## Mus musculus Inpp4b Type II inositol 3,4-bisphosphate 4-phosphatase

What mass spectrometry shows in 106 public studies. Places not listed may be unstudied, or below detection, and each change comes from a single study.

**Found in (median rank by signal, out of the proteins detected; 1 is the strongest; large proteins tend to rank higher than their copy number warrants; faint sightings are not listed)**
lymph node T cells: rank 810 of 7000 (1 study)
T-cell blasts: rank 800 of 4100 (1 study)
Th2 cells: rank 1300 of 7200 (2 studies)
naive CD4+ T cells: rank 1000 of 3800 (3 studies, 820 to 2000)
cytotoxic T cells: rank 1700 of 6600 (5 studies, 1200 to 2100)
B cells: rank 1800 of 7500 (1 study)
T cells: rank 1700 of 6100 (3 studies, 1700 to 3600)
activated splenocytes: rank 1600 of 5000 (1 study)
soleus muscle: rank 1600 of 4900 (4 studies, 560 to 2400)
CD4+ T cells: rank 2100 of 7100 (7 studies, 1400 to 3300)
CD8+ T cells: rank 2100 of 6600 (13 studies, middle half 1900 to 2500)
activated CD4+ T cells: rank 2100 of 4600 (2 studies, 2000 to 2200)
glomerular endothelial cells: rank 2000 of 4000 (1 study)
thalamus: rank 2900 of 8800 (1 study)
diaphragm: rank 2500 of 6100 (1 study)
muscle-tendon junction: rank 1900 of 3400 (1 study)
naive CD8+ T cells: rank 2300 of 4700 (2 studies, 2000 to 2500)
neural retina: rank 2700 of 6200 (2 studies, 2300 to 3100)
skeletal muscle: rank 2200 of 3800 (3 studies, 2000 to 3500)
induced regulatory T cells: rank 2300 of 3800 (1 study)
spleen T cells: rank 2100 of 3300 (1 study)
colon epithelial cells: rank 2500 of 4700 (1 study)
mast cells: rank 3100 of 6600 (1 study)
heart left ventricle: rank 2700 of 5100 (2 studies, 2600 to 2800)
Th17 cells: rank 3000 of 6000 (1 study)
retina: rank 2900 of 5400 (6 studies, 1800 to 3600)
muscle: rank 2400 of 3500 (1 study)
forebrain: rank 3600 of 7600 (1 study)
cerebral cortex: rank 3900 of 8600 (1 study)
striatum: rank 4100 of 8800 (1 study)
heart: rank 3100 of 4800 (3 studies, 1600 to 4400)
hippocampus: rank 4000 of 7600 (2 studies, 3700 to 4300)
cerebellum: rank 3700 of 6600 (5 studies, 1700 to 4700)
brain endothelial cells: rank 3900 of 6400 (2 studies, 3200 to 4600)
pancreatic islets: rank 3700 of 5500 (1 study)
pelvis: rank 4000 of 6100 (1 study)
brain: rank 4400 of 7500 (9 studies, middle half 3800 to 4900)
kidney: rank 4600 of 7300 (2 studies, 2700 to 6500)
spleen: rank 4800 of 8100 (3 studies, 3300 to 5200)
microglia: rank 4700 of 7400 (3 studies, 4000 to 5800)
liver: rank 5000 of 8600 (3 studies, 2400 to 6700)
glomeruli: rank 5400 of 9700 (1 study)
subcutaneous adipose tissue: rank 5400 of 8700 (1 study)
thymus: rank 5300 of 8000 (1 study)
visceral adipose tissue: rank 5700 of 8700 (1 study)
spinal cord stem cell cultures: rank 5300 of 7700 (1 study)
cortical neurons: rank 5700 of 8600 (1 study)

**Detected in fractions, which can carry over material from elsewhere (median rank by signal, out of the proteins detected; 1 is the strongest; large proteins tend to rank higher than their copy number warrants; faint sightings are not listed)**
T-cell blasts, T-cell immunological synaptosomes: rank 680 of 3300 (1 study)

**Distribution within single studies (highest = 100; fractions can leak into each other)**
brain 100, kidney 55, liver 50

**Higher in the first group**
4 weeks vs 1 week of age [brain of C57BL/6J mice]: 1.6x (n=9)
Kdm5b knockout pool vs wild type [immortalized adult-derived mouse microglial (IMG) cells]: 1.9x (n=3)
IL-4 vs untreated [cultured primary mouse mast cells]: 1.5x (n=4)
IgE and IL-4 vs untreated [cultured primary mouse mast cells]: 1.6x (n=4)
IL-4 and IL-33 vs untreated [cultured primary mouse mast cells]: 1.7x (n=4)
4 weeks vs 1 week of age [spleen of C57BL/6J mice]: 2.7x (n=10)

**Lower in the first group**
activated vs naive [primary B cells from mouse lymph nodes]: quantified only in Naive (n=3)
TLR9 ligand added vs none, in wild-type B cells stimulated with anti-IgM and anti-CD40 [splenic CD23+ B cells from mice, purified and stimulated in vitro]: 3x (n=4)
TLR9 ligand added vs none, in Rock1 knockout B cells stimulated with anti-IgM and anti-CD40 [splenic CD23+ B cells from mice, purified and stimulated in vitro]: 3x (n=4)
anti-CD40 + IL-4 (40 h) vs naive [B cells purified from lymph nodes of adult C57BL/6 mice]: 2.3x (n=3)
anti-IgM (40 h) vs naive [B cells purified from lymph nodes of adult C57BL/6 mice]: 5.7x (n=3)
anti-IgM + anti-CD40 (40 h) vs naive [B cells purified from lymph nodes of adult C57BL/6 mice]: quantified only in naive (n=3)
anti-IgM + anti-CD40 + IL-4 (40 h) vs naive [B cells purified from lymph nodes of adult C57BL/6 mice]: 3.1x (n=3)
anti-IgM + IL-4 (40 h) vs naive [B cells purified from lymph nodes of adult C57BL/6 mice]: 2.5x (n=3)
CD3/CD28 activation for 24 h vs non-stimulated, empty vector [primary CD4+ T cells from mice transduced with an empty vector]: 1.6x (n=4)
CD3/CD28 activation for 48 h vs non-stimulated, empty vector [primary CD4+ T cells from mice transduced with an empty vector]: 2x (n=4)
CpG ODN 1668 vs vehicle control [CD8+ T cells from mouse spleen expanded ex vivo]: 3.3x (n=5)
wild-type C. rodentium-attached cells (6 dpi) vs uninfected [EpCAM+ colonic epithelial cells sorted from distal colon of C57BL/6 mice]: 2.4x (n=3)
CRM12 C. rodentium-attached cells (6 dpi) vs uninfected [EpCAM+ colonic epithelial cells sorted from distal colon of C57BL/6 mice]: 2.2x (n=3)
6-AN/Cys@ZIF-8 (24 h) vs untreated [mouse Hepa1-6 hepatoma cells]: 1.7x (n=4)
wild-type Citrobacter rodentium infection vs uninfected [intestinal epithelial cells isolated from the colon of mice]: 2.4x (n=2)
hypoxia vs normoxia, wild type [murine T cells]: 1.8x (n=4)

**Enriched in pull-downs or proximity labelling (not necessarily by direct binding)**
CD5-OST pull-down vs wild-type control pull-down, not stimulated [Strep-Tactin pull-downs from short-term expanded primary CD4+ T cells of mice]: 12x (n=3)
CD5-OST pull-down vs wild-type control pull-down, anti-CD3 and anti-CD4 stimulation for 120 s [Strep-Tactin pull-downs from short-term expanded primary CD4+ T cells of mice]: 16x (n=3)
CD5-OST pull-down vs wild-type control pull-down, anti-CD3 and anti-CD4 stimulation for 300 s [Strep-Tactin pull-downs from short-term expanded primary CD4+ T cells of mice]: 13x (n=3)
RLTPR-OST pull-down vs untagged wild-type control, pervanadate for 5 min [Strep-Tactin pull-downs from expanded primary mouse CD4+ T cells]: 41x (n=3)
PSD95 intrabody-TurboID vs control TurboID, AppNL-G-F mice, 1 month [biotinylated proteins captured from hippocampal CA1 pyramidal neurons of mice]: quantified only in APP 1m PSD95 (n=4)
PSD95-TurboID in stratum oriens vs control TurboID [biotinylated proteins captured from hippocampal CA1 of mice]: quantified only in Stratum oriens (n=4)
PSD95-TurboID in stratum radiatum vs control TurboID [biotinylated proteins captured from hippocampal CA1 of mice]: quantified only in Stratum radiatum (n=4)
anti-α1 IP vs anti-Gria2/3 control IP [immunoprecipitates from mouse olfactory bulb extract]: quantified only in OB α1 IP (n=4)

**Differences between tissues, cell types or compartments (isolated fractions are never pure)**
kidney vs brain [Mus musculus]: 1.9x lower (n=2)
liver vs brain [Mus musculus]: 2x lower (n=2)
mesangial cells vs endothelial cells [Mus musculus]: quantified only in endothelial (n=5)
podocytes vs endothelial cells [Mus musculus]: quantified only in endothelial (n=5)
exosomes vs parental cell lysate [Mus musculus T-cell blasts]: 20x lower (n=3)
TIS vs parental cell lysate [Mus musculus T-cell blasts]: 3.9x lower (n=3)
CD8+ vs CD4+ T-cell blast lysate [Mus musculus T-cell blasts]: 1.6x lower (n=3)